Title: Felis catus Family with sequence similarity 98 member B (FAM98B) [A0A337S3P3]

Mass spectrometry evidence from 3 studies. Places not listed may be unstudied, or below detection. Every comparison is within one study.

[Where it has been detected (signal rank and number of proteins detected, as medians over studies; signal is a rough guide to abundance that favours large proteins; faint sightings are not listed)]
- renal cortex	rank 1100 of 2600 (1 study)
- skeletal muscle	rank 1400 of 2100 (1 study)
- oocytes	rank 2100 of 3200 (1 study)